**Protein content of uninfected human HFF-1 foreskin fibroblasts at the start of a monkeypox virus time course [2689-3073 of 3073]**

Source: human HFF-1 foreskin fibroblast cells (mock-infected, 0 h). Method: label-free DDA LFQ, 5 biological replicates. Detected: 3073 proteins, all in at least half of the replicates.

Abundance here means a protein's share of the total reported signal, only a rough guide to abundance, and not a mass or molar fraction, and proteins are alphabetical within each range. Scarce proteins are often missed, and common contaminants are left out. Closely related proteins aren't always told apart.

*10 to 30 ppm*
gene name	protein id
ABCC4	O15439
ACOX3	O15254
ADPRS	Q9NX46
AK5	Q9Y6K8
AKT1S1	Q96B36
ALDH3A2	P51648
ALDH4A1	P30038
AMDHD2	Q9Y303
ARFGAP2	Q8N6H7
ARFGEF1	Q9Y6D6
ARFGEF2	Q9Y6D5
ARID1A	O14497
ARMC1	Q9NVT9
ARMC6	Q6NXE6
ATG16L1	Q676U5
ATG5	Q9H1Y0
ATL1	Q8WXF7
B3GAT3	O94766
B4GALT1	P15291
BICC1	Q9H694
BLOC1S5	Q8TDH9
BMP2K	Q9NSY1
C19orf53	Q9UNZ5
CAMK1	Q14012
CAMK2G	Q13555
CAPN5	O15484
CASP7	P55210
CDK2	P24941
CEBPZ	Q03701
CISD1	Q9NZ45
CMAS	Q8NFW8
CNOT2	Q9NZN8
CNRIP1	Q96F85
COBLL1	Q53SF7
COL4A2	P08572
COMMD8	Q9NX08
COX20	Q5RI15
CPSF2	Q9P2I0
CPT2	P23786
CRAT	P43155
CRYZL1	O95825
CSNK1A1	P48729
CSTF2	P33240
CTDP1	Q9Y5B0
CTSK	P43235
CYRIB	Q9NUQ9
DAPK3	O43293
DCK	P27707
DDX18	Q9NVP1
DEGS1	O15121
DENND10/DENND10P1	Q8TCE6
DHX36	Q9H2U1
DIAPH2	O60879
DLG5	Q8TDM6
DNAJB12	Q9NXW2
DNM1	Q05193
DOCK10	Q96BY6
DOP1B	Q9Y3R5
DPM3	Q9P2X0
ECM1	Q16610
EFEMP2	O95967
ELAC2	Q9BQ52
EPM2AIP1	Q7L775
ERAP2	Q6P179
ERLEC1	Q96DZ1
EXOSC10	Q01780
FADS3	Q9Y5Q0
FAM118B	Q9BPY3
FBXL18	Q96ME1
FCHO2	Q0JRZ9
FKBP14	Q9NWM8
FMN2	Q9NZ56
FUCA2	Q9BTY2
GABARAPL2	P60520
GAMT	Q14353
GID8	Q9NWU2
GK/GK3	P32189
GLMP	Q8WWB7
GLUL	P15104
GNAI3	P08754
GPKOW	Q92917
GRAMD2B	Q96HH9
GSTM4	Q03013
GTF2F1	P35269
HCCS	P53701
HDHD2	Q9H0R4
HLA-H	P01893
HMGCS1	Q01581
HTATIP2	Q9BUP3
IFT25	Q9Y547
ILKAP	Q9H0C8
INPP4B	O15327
INTS3	Q68E01
ISOC2	Q96AB3
ITCH	Q96J02
ITGB3	P05106
KDM1A	O60341
KIRREL1	Q96J84
L1CAM	P32004
LCMT1	Q9UIC8
LRCH3	Q96II8
LRRC15	Q8TF66
LRSAM1	Q6UWE0
LSG1	Q9H089
LSM3	P62310
MACROD1	Q9BQ69
MAN1A2	O60476
MAP4K5	Q9Y4K4
MCMBP	Q9BTE3
MCRIP1	C9JLW8
MECR	Q9BV79
MEIS1	O00470
MEPCE	Q7L2J0
METTL26	Q96S19
MOB4	Q9Y3A3
MPDU1	O75352
MPHOSPH10	O00566
MRPL13	Q9BYD1
MRPL38	Q96DV4
MRPL48	Q96GC5
MRPL50	Q8N5N7
MRPS16	Q9Y3D3
MRPS25	P82663
MRPS31	Q92665
MRPS35	P82673
MSI2	Q96DH6
MT-ND4	P03905
MTCL1	Q9Y4B5
MTHFD2	P13995
MVD	P53602
MYPN	Q86TC9
NCBP2	P52298
NDUFV3	P56181
NF1	P21359
NFU1	Q9UMS0
NIF3L1	Q9GZT8
NIFK	Q9BYG3
NIPSNAP3A	Q9UFN0
NME3	Q13232
NOL6	Q9H6R4
NOL9	Q5SY16
NT5C	Q8TCD5
NTPCR	Q9BSD7
NUP160	Q12769
NUP188	Q5SRE5
NUP35	Q8NFH5
OCIAD2	Q56VL3
OGFOD1	Q8N543
OTUD4	Q01804
PACS1	Q6VY07
PAF1	Q8N7H5
PALS1	Q8N3R9
PAM	P19021
PDCL3	Q9H2J4
PDE12	Q6L8Q7
PDP1	Q9P0J1
PI4KB	Q9UBF8
PIGT	Q969N2
PIP4K2A	P48426
PIP4K2C	Q8TBX8
PLA2G15	Q8NCC3
PLEKHA5	Q9HAU0
POGZ	Q7Z3K3
POLR2I	P36954
PPM1A	P35813
PRKCI	P41743
PTGIS	Q16647
PTRH2	Q9Y3E5
PUS1	Q9Y606
PYCR3	Q53H96
Q6ZSR9	Q6ZSR9
QRICH1	Q2TAL8
RAB22A	Q9UL26
RAB8B	Q92930
RABL6	Q3YEC7
RBM12B	Q8IXT5
REEP3	Q6NUK4
RILPL1	Q5EBL4
RIN2	Q8WYP3
RING1	Q06587
RIPK2	O43353
RNF185	Q96GF1
RNF40	O75150
RNMT	O43148
RRP1	P56182
RTCA	O00442
SAP18	O00422
SCRN2	Q96FV2
SEPHS1	P49903
SERINC3	Q13530
SETD3	Q86TU7
SFRP1	Q8N474
SIPA1L1	O43166
SIRPA	P78324
SLC2A3/SLC2A14	P11169
SLC35A4	L0R6Q1
SLC44A2	Q8IWA5
SMAD3	P84022
SMAD5	Q99717
SMAP1	Q8IYB5
SMTN	P53814
SORD	Q00796
SPG21	Q9NZD8
SPR	P35270
SPRYD7	Q5W111
SRR	Q9GZT4
SRSF4	Q08170
SSH1	Q8WYL5
SSH3	Q8TE77
STK3	Q13188
STK39	Q9UEW8
STX7	O15400
SUSD2	Q9UGT4
SYNJ2BP	P57105
SYNPO2	Q9UMS6
TANC1	Q9C0D5
TAP2	Q03519
TCEAL4	Q96EI5
THOC6	Q86W42
TIA1	P31483
TIMM9	Q9Y5J7
TJAP1	Q5JTD0
TLN2	Q9Y4G6
TMCO3	Q6UWJ1
TMEM126A	Q9H061
TMEM201	Q5SNT2
TMEM59	Q9BXS4
TMF1	P82094
TNFRSF10B	O14763
TOM1L2	Q6ZVM7
TRADD	Q15628
TRAF2	Q12933
TRIM21	P19474
TRIM26	Q12899
TRMT61A	Q96FX7
TTC17	Q96AE7
TUBA4A	P68366
TXN2	Q99757
TYMP	P19971
UBE2H	P62256
UBE4B	O95155
UBL5	Q9BZL1
UBL7	Q96S82
UBQLN4	Q9NRR5
UFSP2	Q9NUQ7
UTP14A	Q9BVJ6
UTP3	Q9NQZ2
VAT1L	Q9HCJ6
VPS25	Q9BRG1
VPS26B	Q4G0F5
WBP2	Q969T9
WDR43	Q15061
WFS1	O76024
WNK1	Q9H4A3
WNT5B	Q9H1J7
XPO7	Q9UIA9
XRN1	Q8IZH2
ZC3H4	Q9UPT8
ZC3H7B	Q9UGR2
ZFP36L1	Q07352
ZNF330	Q9Y3S2
ZNF579	Q8NAF0

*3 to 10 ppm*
symbol	accession
AAMDC	Q9H7C9
ADA	P00813
AGTRAP	Q6RW13
ALAD	P13716
ALG2	Q9H553
ARHGAP29	Q52LW3
BNIP2	Q12982
BORCS6	Q96GS4
BTN2A1	Q7KYR7
CANT1	Q8WVQ1
CCND1	P24385
CIAO1	O76071
CLEC11A	Q9Y240
CNST	Q6PJW8
CRLF3	Q8IUI8
CWC27	Q6UX04
CYGB	Q8WWM9
DBR1	Q9UK59
DDX56	Q9NY93
DHPS	P49366
DHRSX	Q8N5I4
DIABLO	Q9NR28
DNAJC1	Q96KC8
DNAJC6	O75061
DPF2	Q92785
EARS2	Q5JPH6
EDEM3	Q9BZQ6
EHHADH	Q08426
ELP3	Q9H9T3
EMC8	O43402
ESF1	Q9H501
ETFDH	Q16134
FADS1	O60427
GET4	Q7L5D6
GGCX	P38435
GNPDA2	Q8TDQ7
GPN1	Q9HCN4
GSTT2B/GSTT2	P0CG30
GTF3C1	Q12789
HDDC2	Q7Z4H3
INPP5A	Q14642
IRAK1	P51617
ITFG1	Q8TB96
KIF3B	O15066
LANCL2	Q9NS86
LDLR	P01130
LYPD3	O95274
MAN2B2	Q9Y2E5
MAP4K3	Q8IVH8
MB21D2	Q8IYB1
MCCC2	Q9HCC0
MFSD10	Q14728
MKI67	P46013
MRPL16	Q9NX20
MRPL17	Q9NRX2
MRPL18	Q9H0U6
MRPL22	Q9NWU5
MRPL58	Q14197
MT-ND1	P03886
NAV3	Q8IVL0
NFKBIB	Q15653
NFX1	Q12986
NHERF1	O14745
NOMO1	Q15155
NUP85	Q9BW27
OCRL	Q01968
PDHX	O00330
PEX19	P40855
PIP5K1A	Q99755
PKN1	Q16512
POLR2L	P62875
POP1	Q99575
PPP4R3A	Q6IN85
PTPN9	P43378
PTPRG	P23470
RHOT2	Q8IXI1
RNASEL	Q05823
RNF214	Q8ND24
RPAP3	Q9H6T3
RPP40	O75818
SAMD4A	Q9UPU9
SAMD4B	Q5PRF9
SELENOT	P62341
SERF2	P84101
SIAE	Q9HAT2
SLC35E1	Q96K37
SPHK1	Q9NYA1
SPOUT1	Q5T280
SURF6	O75683
TCP11L1	Q9NUJ3
TIMP2	P16035
TK1	P04183
TMED3	Q9Y3Q3
TMEM87B	Q96K49
TNPO2	O14787
TRAFD1	O14545
TRAM2	Q15035
TRAPPC8	Q9Y2L5
UBASH3B	Q8TF42
UBE2J1	Q9Y385
UGGT2	Q9NYU1
UIMC1	Q96RL1
URM1	Q9BTM9
VEGFC	P49767
VIPAS39	Q9H9C1
VPS39	Q96JC1
WAC	Q9BTA9
WASF1	Q92558
WDR11	Q9BZH6
WLS	Q5T9L3
XAB2	Q9HCS7
ZFAND2B	Q8WV99
ZFYVE1	Q9HBF4
ZNF668	Q96K58

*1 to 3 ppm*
gene name	accession
CACNB3	P54284
DCLK2	Q8N568
EEPD1	Q7L9B9
FAM89B	Q8N5H3
GXYLT1	Q4G148
MLST8	Q9BVC4
MTA1	Q13330
NAP1L5	Q96NT1
RNF25	Q96BH1